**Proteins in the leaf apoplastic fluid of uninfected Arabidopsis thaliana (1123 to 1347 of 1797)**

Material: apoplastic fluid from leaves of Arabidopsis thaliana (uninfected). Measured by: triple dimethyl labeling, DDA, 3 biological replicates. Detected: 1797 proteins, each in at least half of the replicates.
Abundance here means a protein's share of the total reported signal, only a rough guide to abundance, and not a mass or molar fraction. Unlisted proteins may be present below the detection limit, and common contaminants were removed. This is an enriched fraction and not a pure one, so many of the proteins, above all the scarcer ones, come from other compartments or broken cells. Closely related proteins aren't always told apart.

1123. PME8 – Probable pectinesterase 8 [O23038] [21 ppm, annotated in: secreted and cell wall]
1124. NTR1 – Thioredoxin reductase 1, mitochondrial [Q39243] [21 ppm, detected in 2 of 3, annotated in: cytoplasm and mitochondrion]
1125. ERD7 – Protein EARLY-RESPONSIVE TO DEHYDRATION 7, chloroplastic [O48832] [20 ppm, annotated in: plastid and chloroplast]
1126. ARF2-A/ARF1/ARF2-B – ADP-ribosylation factor 2-A [Q9LQC8] [20 ppm, annotated in: Golgi]
1127. At3g08740 – Elongation factor P (EF-P) family protein [Q8VZW6] [20 ppm, detected in 2 of 3]
1128. MNS2 – Mannosyl-oligosaccharide 1,2-alpha-mannosidase MNS2 [Q8H116] [20 ppm, annotated in: Golgi]
1129. WHY3 – Single-stranded DNA-binding protein WHY3, chloroplastic [Q66GR6] [20 ppm, annotated in: plastid and chloroplast]
1130. At5g61820 – Stress up-regulated Nod 19 protein [Q8VZ21] [20 ppm]
1131. At2g21385 – Uncharacterized protein [A8MQF3] [20 ppm]
1132. BGLU46 – Beta-glucosidase 46 [O80690] [20 ppm]
1133. At5g40450 – A-kinase anchor-like protein [F4KHD5] [20 ppm, detected in 2 of 3]
1134. XTH31 – Xyloglucan endotransglucosylase/hydrolase protein 31 [P93046] [20 ppm, annotated in: secreted and cell wall]
1135. TIG – Trigger factor-like protein TIG, Chloroplastic [Q8S9L5] [20 ppm, annotated in: plastid and chloroplast]
1136. PGD2 – 6-phosphogluconate dehydrogenase, decarboxylating 2 [Q9FWA3] [20 ppm, annotated in: cytoplasm and cytosol]
1137. At1g79260 – Peroxynitrite isomerase Rv2717c [O64527] [20 ppm, annotated in: cytoplasm]
1138. GNAT8 – GCN5-related N-acetyltransferase 8 [Q9ZV06] [20 ppm, annotated in: cytoplasm and nucleus]
1139. RD19A – Cysteine protease RD19A [P43296] [20 ppm, annotated in: lytic vacuole and nucleus]
1140. F7A7_170 – Light-inducible protein ATLS1 [Q9M011] [20 ppm]
1141. At1g01080 – RNA-binding (RRM/RBD/RNP motifs) family protein [A0A1P8APK3] [20 ppm]
1142. CCH – Copper transport protein CCH [O82089] [20 ppm]
1143. At1g29880 – Glycine--tRNA ligase, mitochondrial 1 [O23627] [20 ppm, annotated in: mitochondrion and cytoplasm]
1144. At1g04040 – At1g04040/F21M11_2 [Q9ZWC4] [20 ppm]
1145. PME25 – Probable pectinesterase/pectinesterase inhibitor 25 [Q94CB1] [20 ppm, annotated in: secreted and cell wall]
1146. At2g32240 – Early endosome antigen [F4ISU2] [20 ppm]
1147. At5g19860 – At5g19860 [Q7XA63] [20 ppm]
1148. THF1 – Protein THYLAKOID FORMATION 1, chloroplastic [Q9SKT0] [19 ppm, detected in 2 of 3, annotated in: plastid and chloroplast]
1149. SBE2.1 – 1,4-alpha-glucan-branching enzyme 2-1, chloroplastic/amyloplastic [O23647] [19 ppm, detected in 2 of 3, annotated in: plastid and chloroplast]
1150. At2g25830 – Probable transcriptional regulatory protein At2g25830 [O82314] [19 ppm]
1151. CYOP – Probable cytosolic oligopeptidase A [Q949P2] [19 ppm, annotated in: cytoplasm and cytosol]
1152. At4g30310 – FGGY family of carbohydrate kinase [F4JQ90] [19 ppm]
1153. PAE6 – Pectin acetylesterase 6 [Q84JS1] [19 ppm, annotated in: secreted and cell wall]
1154. TIP2-1 – Aquaporin TIP2-1 [Q41951] [19 ppm, annotated in: vacuole]
1155. ACR12 – ACT domain-containing protein ACR12 [Q9LZ23] [19 ppm, annotated in: plastid and chloroplast]
1156. URE – Urease [Q9SR52] [19 ppm]
1157. UBA1 – Ubiquitin-activating enzyme E1 1 [P93028] [19 ppm]
1158. F9D16.200 – Glucose-6-phosphate 1-epimerase [A0A1P8B8W1] [19 ppm]
1159. At5g13200 – GEM-like protein 5 [Q9LYV6] [19 ppm]
1160. At2g04570 – GDSL esterase/lipase At2g04570 [Q9SJB4] [19 ppm, detected in 2 of 3, annotated in: secreted]
1161. CPLS1 – ATP-dependent Clp protease adapter protein CLPS1, chloroplastic [Q9SX29] [19 ppm, annotated in: plastid and chloroplast]
1162. RPL10AB – Large ribosomal subunit protein uL1y [P59230] [19 ppm]
1163. At3g62120 – Proline--tRNA ligase, cytoplasmic [Q9M1R2] [19 ppm, annotated in: cytoplasm and cytosol]
1164. At1g52670 – Is a member of the PF [Q8VZ68] [19 ppm]
1165. RPL24 – Large ribosomal subunit protein uL24c [P92959] [19 ppm, annotated in: plastid and chloroplast]
1166. At3g05625 – At3g05625 [Q8GUK5] [19 ppm]
1167. PGD3 – 6-phosphogluconate dehydrogenase, decarboxylating 3, chloroplastic [Q9FFR3] [19 ppm, annotated in: plastid and chloroplast]
1168. psaB – Photosystem I P700 chlorophyll a apoprotein A2 [P56767] [19 ppm, annotated in: plastid and chloroplast]
1169. PME18 – Pectinesterase/pectinesterase inhibitor 18 [Q1JPL7] [19 ppm, detected in 2 of 3, annotated in: secreted and cell wall]
1170. FKBP12 – Peptidyl-prolyl cis-trans isomerase FKBP12 [Q8LGG0] [19 ppm, annotated in: cytoplasm]
1171. MLP28 – MLP-like protein 28 [Q9SSK9] [19 ppm]
1172. ENODL13 – Early nodulin-like protein 13 [Q8LC95] [19 ppm, annotated in: cell membrane]
1173. FOX2 – Berberine bridge enzyme-like 4 [Q9FZC5] [18 ppm, annotated in: secreted and cell wall]
1174. PIP1-5 – Probable aquaporin PIP1-5 [Q8LAA6] [18 ppm, annotated in: cell membrane]
1175. UGLYAH – (S)-ureidoglycine aminohydrolase [Q8GXV5] [18 ppm, annotated in: endoplasmic reticulum]
1176. TUFA – Elongation factor Tu, chloroplastic [P17745] [18 ppm, detected in 2 of 3, annotated in: plastid and chloroplast]
1177. RPS25E/RPS25A – Small ribosomal subunit protein eS25w [Q9T029] [18 ppm]
1178. SPDSYN1 – Spermidine synthase 1 [Q9ZUB3] [18 ppm]
1179. PGDH1 – D-3-phosphoglycerate dehydrogenase 1, chloroplastic [O49485] [18 ppm, annotated in: plastid and chloroplast]
1180. At5g08300/At5g23250 – Succinate--CoA ligase [ADP-forming] subunit alpha-1, mitochondrial [P68209] [18 ppm, annotated in: mitochondrion]
1181. IAR4 – Pyruvate dehydrogenase E1 component subunit alpha-2, mitochondrial [Q8H1Y0] [18 ppm, annotated in: mitochondrion]
1182. CLB – Calcium-dependent lipid-binding protein [Q9LEX1] [18 ppm, annotated in: nucleus]
1183. UBP13 – Ubiquitin C-terminal hydrolase 13 [Q84WU2] [18 ppm]
1184. CYP28 – Peptidyl-prolyl cis-trans isomerase CYP28, chloroplastic [O65220] [18 ppm, annotated in: plastid and chloroplast]
1185. FLA4 – Fasciclin-like arabinogalactan protein 4 [Q9SNC3] [18 ppm, detected in 2 of 3, annotated in: cell membrane]
1186. BCAT4 – Methionine aminotransferase BCAT4 [Q9LE06] [18 ppm, annotated in: cytoplasm]
1187. ACX3 – Acyl-coenzyme A oxidase 3, peroxisomal [P0CZ23] [18 ppm, annotated in: peroxisome]
1188. CML14 – Probable calcium-binding protein CML14 [Q8VZ50] [18 ppm]
1189. RACK1A – Small ribosomal subunit protein RACK1z [O24456] [17 ppm, annotated in: cytoplasm and nucleus]
1190. PER49 – Peroxidase 49 [O23237] [17 ppm, annotated in: secreted]
1191. GDI2 – Guanosine nucleotide diphosphate dissociation inhibitor 2 [O24653] [17 ppm]
1192. At5g20060 – Alpha/beta-Hydrolases superfamily protein [Q8L9X1] [17 ppm]
1193. TUBA3/TUBA5 – Tubulin alpha-3 chain [Q56WH1] [17 ppm, detected in 2 of 3, annotated in: cytoplasm and cytoskeleton]
1194. At4g29240 – Extensin-like protein [Q9M0F7] [17 ppm, detected in 2 of 3]
1195. AIR3 – Subtilisin-like protease SBT5.3 [Q9ZSP5] [17 ppm, annotated in: secreted and cell wall]
1196. At3g51330 – Eukaryotic aspartyl protease family protein [Q84WU7] [17 ppm]
1197. GGR – Heterodimeric geranylgeranyl pyrophosphate synthase small subunit, chloroplastic [Q39108] [17 ppm, annotated in: plastid and chloroplast]
1198. TOR – Serine/threonine-protein kinase TOR [Q9FR53] [17 ppm, detected in 2 of 3, annotated in: cytoplasm and nucleus]
1199. At5g56260 – Putative 4-hydroxy-4-methyl-2-oxoglutarate aldolase 3 [Q9FH13] [17 ppm]
1200. GGT3 – Glutathione hydrolase 3 [Q9M0G0] [17 ppm, annotated in: vacuole]
1201. ECHIA – Probable enoyl-CoA hydratase 1, peroxisomal [Q6NL24] [17 ppm, annotated in: peroxisome]
1202. At1g53080 – Lectin-like protein At1g53080 [Q9LNN3] [17 ppm, annotated in: secreted and extracellular space]
1203. At2g04039 – DUF2996 family protein [F4IUA0] [17 ppm, detected in 2 of 3]
1204. PKP1 – Plastidial pyruvate kinase 1, chloroplastic [Q9LIK0] [17 ppm, annotated in: plastid and chloroplast]
1205. RPT3 – 26S proteasome regulatory subunit 6B homolog [Q9SEI4] [17 ppm, annotated in: cytoplasm and nucleus]
1206. RPL23A – Large ribosomal subunit protein uL14x/uL14z/uL14y [P49690] [17 ppm, detected in 2 of 3]
1207. PAP17 – Purple acid phosphatase 17 [Q9SCX8] [17 ppm, annotated in: secreted]
1208. MES16 – pFDCC methylesterase MES16 [O23512] [17 ppm, annotated in: cytoplasm]
1209. PPOX1 – Pyridoxine/pyridoxamine 5'-phosphate oxidase 1, chloroplastic [Q9LTX3] [17 ppm, annotated in: plastid and chloroplast]
1210. At3g07010 – Probable pectate lyase 8 [Q9M8Z8] [16 ppm]
1211. CYS6 – Cysteine proteinase inhibitor 6 [Q8H0X6] [16 ppm, annotated in: secreted]
1212. IPS1 – Inositol-3-phosphate synthase isozyme 1 [P42801] [16 ppm, annotated in: cytoplasm and cytosol]
1213. ALY2 – THO complex subunit 4B [Q8L719] [16 ppm, annotated in: nucleus and nucleoplasm]
1214. MPK6 – Mitogen-activated protein kinase 6 [Q39026] [16 ppm, annotated in: cytoplasm and nucleus]
1215. At1g70820 – phosphoglucomutase (alpha-D-glucose-1,6-bisphosphate-dependent) [Q9SSL0] [16 ppm]
1216. MAP2B/MAP2A – Methionine aminopeptidase 2B [Q56Y85] [16 ppm, annotated in: cytoplasm]
1217. F24G24.80 – AT4g10280/F24G24_80 [Q9SV93] [16 ppm]
1218. CP31B – RNA-binding protein CP31B, chloroplastic [Q9FGS0] [16 ppm, detected in 2 of 3, annotated in: plastid and chloroplast]
1219. 4CLL7 – 4-coumarate--CoA ligase-like 7 [Q9M0X9] [16 ppm, annotated in: peroxisome]
1220. F26K24.7 – F26K24.7 protein [Q9SF20] [16 ppm, detected in 2 of 3]
1221. FER – Receptor-like protein kinase FERONIA [Q9SCZ4] [16 ppm, annotated in: cell membrane]
1222. RAF1.2 – Rubisco accumulation factor 1.2, chloroplastic [Q9SR19] [16 ppm, annotated in: plastid and chloroplast]
1223. F9N12.9 – Ribulose-phosphate 3-epimerase [Q9C8T3] [16 ppm, detected in 2 of 3]
1224. TOPP2 – Serine/threonine-protein phosphatase PP1 isozyme 2 [P48482] [16 ppm, annotated in: nucleus and cytoplasm]
1225. At2g21250 – NAD(P)-linked oxidoreductase superfamily protein [F4IGK5] [16 ppm]
1226. At1g26160 – 5-deoxynucleotidase [Q93ZV1] [16 ppm]
1227. EMB3004 – Bifunctional 3-dehydroquinate dehydratase/shikimate dehydrogenase, chloroplastic [Q9SQT8] [16 ppm, annotated in: plastid and chloroplast]
1228. ACP3/ACP2 – Acyl carrier protein 3, chloroplastic [P25702] [16 ppm, detected in 2 of 3, annotated in: plastid and chloroplast]
1229. GSTF6 – Glutathione S-transferase F6 [P42760] [16 ppm, annotated in: cytoplasm and cytosol]
1230. NLP3 – Omega-amidase, chloroplastic [Q8RUF8] [16 ppm, annotated in: plastid and chloroplast]
1231. TIF3B1 – Eukaryotic translation initiation factor 3 subunit B [Q9C5Z1] [16 ppm, annotated in: cytoplasm]
1232. T11I11.170 – At4g34930 [Q9SW42] [16 ppm]
1233. RPS10B – Small ribosomal subunit protein eS10y [Q9FFS8] [16 ppm, detected in 2 of 3, annotated in: cytoplasm]
1234. PME35 – Probable pectinesterase/pectinesterase inhibitor 35 [Q9LYT5] [16 ppm, annotated in: secreted and cell wall]
1235. GDPD6 – Glycerophosphodiester phosphodiesterase GDPD6 [Q9SD81] [16 ppm, detected in 2 of 3]
1236. TPT – Triose phosphate/phosphate translocator TPT, chloroplastic [Q9ZSR7] [16 ppm, annotated in: plastid and chloroplast]
1237. PPD5 – PsbP domain-containing protein 5, chloroplastic [P82715] [16 ppm, annotated in: plastid and chloroplast]
1238. HGO – Homogentisate 1,2-dioxygenase [Q9ZRA2] [16 ppm]
1239. MPPbeta – Probable mitochondrial-processing peptidase subunit beta, mitochondrial [Q42290] [16 ppm, annotated in: mitochondrion]
1240. At3g17940 – Aldose 1-epimerase [Q9LVH6] [16 ppm, detected in 2 of 3]
1241. GSTL2 – Glutathione S-transferase L2, chloroplastic [Q9M2W2] [15 ppm, annotated in: plastid and chloroplast]
1242. At2g33590 – NAD(P)-binding Rossmann-fold superfamily protein [O22809] [15 ppm]
1243. At4g34450 – Coatomer subunit gamma [Q0WW26] [15 ppm, annotated in: cytoplasm and Golgi]
1244. RPN1A – 26S proteasome non-ATPase regulatory subunit 2 homolog A [Q9SIV2] [15 ppm, annotated in: nucleus and cytoplasm]
1245. RPS7C – Small ribosomal subunit protein eS7x [Q8LD03] [15 ppm]
1246. At4g01883 – Polyketide cyclase / dehydrase and lipid transport protein [Q1G3L2] [15 ppm]
1247. MSRB2 – Peptide methionine sulfoxide reductase B2, chloroplastic [Q9C5C8] [15 ppm, annotated in: plastid and chloroplast]
1248. RAD23C – Ubiquitin receptor RAD23c [Q84L31] [15 ppm, annotated in: nucleus and cytoplasm]
1249. F24G16.250 – Nucleic acid-binding, OB-fold-like protein [Q9M1X8] [15 ppm, detected in 2 of 3]
1250. METK3 – S-adenosylmethionine synthase 3 [Q9SJL8] [15 ppm, annotated in: cytoplasm]
1251. BGAL5 – Beta-galactosidase 5 [Q9MAJ7] [15 ppm, detected in 2 of 3, annotated in: secreted and extracellular space]
1252. CCaP2 – Cytosolic calcium-binding protein 2 [O65370] [15 ppm, detected in 2 of 3, annotated in: cytoplasm and cytosol]
1253. RPL22B – Large ribosomal subunit protein eL22z [Q9M9W1] [15 ppm]
1254. AKR4C9 – NADPH-dependent aldo-keto reductase, chloroplastic [Q0PGJ6] [15 ppm, annotated in: plastid and chloroplast]
1255. CERK1 – Chitin elicitor receptor kinase 1 [A8R7E6] [15 ppm, detected in 2 of 3, annotated in: cell membrane]
1256. ECH2 – Enoyl-CoA hydratase 2, peroxisomal [Q8VYI3] [15 ppm, annotated in: peroxisome]
1257. P2 – NADP-dependent alkenal double bond reductase P2 [Q39173] [15 ppm, detected in 2 of 3]
1258. VHA-H – V-type proton ATPase subunit H [Q9LX65] [15 ppm, annotated in: vacuole]
1259. PME41 – Probable pectinesterase/pectinesterase inhibitor 41 [Q8RXK7] [15 ppm, annotated in: secreted and cell wall]
1260. U2A' – U2 small nuclear ribonucleoprotein A' [P43333] [15 ppm, annotated in: nucleus]
1261. RPL10AA – Large ribosomal subunit protein uL1z [Q8VZB9] [15 ppm, detected in 2 of 3]
1262. LACS4 – Long chain acyl-CoA synthetase 4 [Q9T0A0] [15 ppm]
1263. OASC – Cysteine synthase, mitochondrial [Q43725] [15 ppm, annotated in: mitochondrion]
1264. DPE1 – 4-alpha-glucanotransferase DPE1, chloroplastic/amyloplastic [Q9LV91] [15 ppm, annotated in: plastid and chloroplast]
1265. emb2734 – ARM repeat superfamily protein [Q93VS8] [15 ppm, detected in 2 of 3]
1266. EXPA10 – Expansin-A10 [Q9LDR9] [15 ppm, annotated in: secreted and cell wall]
1267. TUBB5 – Tubulin beta-5 chain [P29513] [15 ppm, annotated in: cytoplasm and cytoskeleton]
1268. At1g20760 – Calcium-binding EF hand family protein [Q9LM78] [15 ppm]
1269. VDAC1 – Mitochondrial outer membrane protein porin 1 [Q9SRH5] [15 ppm, annotated in: mitochondrion]
1270. At2g01630 – Glucan endo-1,3-beta-glucosidase 3 [Q9ZU91] [14 ppm, annotated in: cell membrane]
1271. PAPP5 – Serine/threonine-protein phosphatase 5 [Q84XU2] [14 ppm, annotated in: endoplasmic reticulum and nucleus]
1272. At3g49470 – Nascent polypeptide-associated complex subunit alpha-like protein 2 [Q94JX9] [14 ppm, detected in 2 of 3]
1273. SVB – At1g56580/F25P12_18 [Q9FXB0] [14 ppm]
1274. SAL1 – 3'(2'),5'-bisphosphate nucleotidase 1 [Q42546] [14 ppm, detected in 2 of 3]
1275. CDC48A/CDC48E/CDC48D – Cell division control protein 48 homolog A [P54609] [14 ppm, annotated in: nucleus and cytoplasm]
1276. At5g67150 – Anthranilate N-hydroxycinnamoyl/benzoyltransferase-like protein [Q9FH98] [14 ppm]
1277. TSA1 – Tryptophan synthase alpha chain, chloroplastic [Q42529] [14 ppm, detected in 2 of 3, annotated in: plastid and chloroplast]
1278. At5g47190/At4g17560 – Large ribosomal subunit protein bL19cy [Q8RXX5] [14 ppm, detected in 2 of 3, annotated in: plastid and chloroplast]
1279. PPA1/PPA5 – Soluble inorganic pyrophosphatase 1 [Q93V56] [14 ppm, annotated in: cytoplasm]
1280. PDH-E1 BETA – Pyruvate dehydrogenase E1 component subunit beta-2, chloroplastic [Q9C6Z3] [14 ppm, annotated in: plastid and chloroplast]
1281. MYH19.180 – At5g40020 [Q9FLD4] [14 ppm]
1282. T7O23.17 – Eukaryotic aspartyl protease family protein [Q9C6Y5] [14 ppm]
1283. At5g38900 – FrnE protein-like [Q9FMB1] [14 ppm]
1284. HPCA1 – Leucine-rich repeat receptor protein kinase HPCA1 [Q8GZ99] [14 ppm, annotated in: cell membrane]
1285. LHCB4.2 – Chlorophyll a-b binding protein CP29.2, chloroplastic [Q9XF88] [14 ppm, annotated in: plastid and chloroplast]
1286. PER62 – Peroxidase 62 [Q9FKA4] [14 ppm, annotated in: secreted]
1287. ETFB – Electron transfer flavoprotein subunit beta, mitochondrial [Q9LSW8] [14 ppm, detected in 2 of 3, annotated in: mitochondrion]
1288. ALDH10A9 – Aminoaldehyde dehydrogenase ALDH10A9, peroxisomal [Q9STS1] [14 ppm, annotated in: peroxisome]
1289. ATX1 – Copper transport protein ATX1 [Q94BT9] [14 ppm, annotated in: cytoplasm and cytosol]
1290. LHCB4.1 – Chlorophyll a-b binding protein CP29.1, chloroplastic [Q07473] [14 ppm, detected in 2 of 3, annotated in: plastid and chloroplast]
1291. ISS1 – Aromatic aminotransferase ISS1 [Q9C969] [13 ppm, annotated in: cytoplasm]
1292. At4g17100 – Poly(U)-specific endoribonuclease-B protein [F4JNE1] [13 ppm]
1293. At3g02880 – Probable inactive receptor kinase At3g02880 [Q9M8T0] [13 ppm, annotated in: membrane]
1294. At3g56060 – AT3g56060/F18O21_20 [Q93ZK1] [13 ppm]
1295. BCA4 – Beta carbonic anhydrase 4 [Q94CE4] [13 ppm, annotated in: cell membrane]
1296. At1g44820 – At1g44820 [Q9LPE9] [13 ppm]
1297. TAT – Tyrosine aminotransferase [Q9LVY1] [13 ppm]
1298. RPP0B/RPP0A/RPP0C – Large ribosomal subunit protein uL10y [Q42112] [13 ppm]
1299. RPL17 – Large ribosomal subunit protein bL17c [Q9M385] [13 ppm, detected in 2 of 3, annotated in: plastid and chloroplast]
1300. UGT88A1 – UDP-glycosyltransferase 88A1 [Q9LK73] [13 ppm]
1301. VAMP713 – Vesicle-associated membrane protein 713 [Q9LFP1] [13 ppm, annotated in: vacuole and prevacuolar compartment membrane]
1302. At1g30730 – Berberine bridge enzyme-like 11 [Q9SA88] [13 ppm, annotated in: secreted and cell wall]
1303. At2g33255 – Haloacid dehalogenase-like hydrolase domain-containing protein At2g33255 [Q8RYE9] [13 ppm]
1304. UEV1C – Ubiquitin-conjugating enzyme E2 variant 1C [Q9SJ44] [13 ppm]
1305. RPS9 – Small ribosomal subunit protein uS9c [Q9XJ27] [13 ppm, detected in 2 of 3, annotated in: plastid and chloroplast]
1306. PDF1B – Peptide deformylase 1B, chloroplastic/mitochondrial [Q9FUZ2] [13 ppm, annotated in: plastid and chloroplast]
1307. DUT – Deoxyuridine 5'-triphosphate nucleotidohydrolase [Q9STG6] [13 ppm]
1308. RPL28A/RPL28C – Large ribosomal subunit protein eL28z [O82204] [13 ppm, annotated in: cytoplasm and nucleus]
1309. rps5 – Small ribosomal subunit protein uS5c [P93014] [13 ppm, detected in 2 of 3, annotated in: plastid and chloroplast]
1310. At2g26730 – Probable inactive receptor kinase At2g26730 [O48788] [13 ppm, annotated in: membrane]
1311. At4g29120 – Probable 3-hydroxyisobutyrate dehydrogenase-like 1, mitochondrial [Q9SZE1] [13 ppm, annotated in: mitochondrion]
1312. At4g35360 – At4g35360/F23E12_80 [Q8W4Q1] [13 ppm]
1313. MOP10.2 – AT5g05480/MOP10_2 [Q9FFG6] [13 ppm]
1314. GATA – Glutamyl-tRNA(Gln) amidotransferase subunit A, chloroplastic/mitochondrial [Q9LI77] [13 ppm, detected in 2 of 3, annotated in: mitochondrion and plastid]
1315. FER3 – Ferritin-3, chloroplastic [Q9LYN2] [13 ppm, annotated in: plastid and chloroplast]
1316. ARD4 – Acireductone dioxygenase 4 [Q8H185] [12 ppm, annotated in: cytoplasm and nucleus]
1317. At5g19230 – Uncharacterized GPI-anchored protein At5g19230 [Q8GUL8] [12 ppm, annotated in: cell membrane]
1318. ACD6 – Protein ACCELERATED CELL DEATH 6 [Q8LPS2] [12 ppm, detected in 2 of 3, annotated in: cell membrane and endoplasmic reticulum]
1319. SKS2 – Monocopper oxidase-like protein SKS2 [Q9FHN6] [12 ppm, annotated in: cell membrane]
1320. GAT1 – Thioredoxin M3, chloroplastic [Q9SEU7] [12 ppm, annotated in: plastid and chloroplast]
1321. IF3-2/IF3-4 – Translation initiation factor IF3-2, chloroplastic [O82234] [12 ppm, annotated in: plastid and chloroplast]
1322. At5g22860 – Prolylcarboxypeptidase-like protein [Q9FFC2] [12 ppm]
1323. CLPP5 – ATP-dependent Clp protease proteolytic subunit 5, chloroplastic [Q9S834] [12 ppm, detected in 2 of 3, annotated in: plastid and chloroplast]
1324. MMT1 – Methionine S-methyltransferase [Q9LTB2] [12 ppm, detected in 2 of 3, annotated in: cytoplasm]
1325. D2HGDH – D-2-hydroxyglutarate dehydrogenase, mitochondrial [O23240] [12 ppm, annotated in: mitochondrion]
1326. RPN11 – 26S proteasome non-ATPase regulatory subunit 14 homolog [Q9LT08] [12 ppm]
1327. XYLA – Xylose isomerase [Q9FKK7] [12 ppm]
1328. LHCA4 – Chlorophyll a-b binding protein 4, chloroplastic [P27521] [12 ppm, annotated in: plastid and chloroplast]
1329. PSP – Phosphoserine phosphatase, chloroplastic [O82796] [12 ppm, annotated in: plastid and chloroplast]
1330. F15E12.10 – Eukaryotic translation initiation factor 3 subunit J [Q9C8D8] [12 ppm]
1331. At5g01750 – Protein LURP-one-related 15 [Q9LZX1] [12 ppm]
1332. At3g55410 – 2-oxoglutarate dehydrogenase, E1 component [F4IWV2] [12 ppm, detected in 2 of 3]
1333. TTM3 – Triphosphate tunnel metalloenzyme 3 [Q9SIY3] [12 ppm, annotated in: nucleus]
1334. At5g59680 – Probable LRR receptor-like serine/threonine-protein kinase At5g59680 [Q9FN93] [12 ppm, annotated in: membrane]
1335. TWN2 – Valine--tRNA ligase, mitochondrial 1 [P93736] [12 ppm, annotated in: mitochondrion and cytoplasm]
1336. At4g29670 – Thioredoxin-like 2-2, chloroplastic [Q8LCT3] [12 ppm, annotated in: plastid and chloroplast]
1337. SCPL13 – Serine carboxypeptidase-like 13 [Q8H780] [12 ppm, detected in 2 of 3, annotated in: secreted]
1338. TPL – Protein TOPLESS [Q94AI7] [12 ppm, annotated in: nucleus]
1339. At5g11500 – Coiled-coil protein [F4JXW2] [12 ppm]
1340. SAM1 – S-adenosylmethionine synthase 1 [P23686] [12 ppm, annotated in: cytoplasm]
1341. EMB2768 – Tyrosine--tRNA ligase, chloroplastic/mitochondrial [Q9M876] [12 ppm, detected in 2 of 3, annotated in: plastid and chloroplast]
1342. At5g11330 – At5g11330 [Q9LFM4] [12 ppm, detected in 2 of 3]
1343. At5g39570 – Uncharacterized protein At5g39570 [Q9FKA5] [12 ppm, detected in 2 of 3]
1344. LECRK41 – L-type lectin-domain containing receptor kinase IV.1 [O80939] [12 ppm, annotated in: membrane]
1345. BGLU25 – Probable inactive beta-glucosidase 25 [O82772] [12 ppm, detected in 2 of 3]
1346. NQR – NADPH:quinone oxidoreductase [Q9LK88] [12 ppm, detected in 2 of 3, annotated in: cell membrane]
1347. At1g18980 – Germin-like protein subfamily T member 2 [Q9LMC9] [12 ppm, detected in 2 of 3, annotated in: secreted and extracellular space]